**PPID Peptidylprolyl isomerase D in Canis lupus**

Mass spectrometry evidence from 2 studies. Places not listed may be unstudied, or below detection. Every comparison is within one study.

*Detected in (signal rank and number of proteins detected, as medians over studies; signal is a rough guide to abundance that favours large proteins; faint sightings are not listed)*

  SI-6 cells (Canis lupus familiaris with Influenza A virus) | rank 370 of 1300 (1 study)
  MDCK cells (Canis lupus familiaris with Influenza A virus) | rank 380 of 1300 (1 study)

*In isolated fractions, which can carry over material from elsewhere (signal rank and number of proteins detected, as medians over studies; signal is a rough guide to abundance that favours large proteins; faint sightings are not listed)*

  jejunum, mucus | rank 1000 of 3500 (1 study)
  distal colon, mucus | rank 1000 of 3600 (1 study)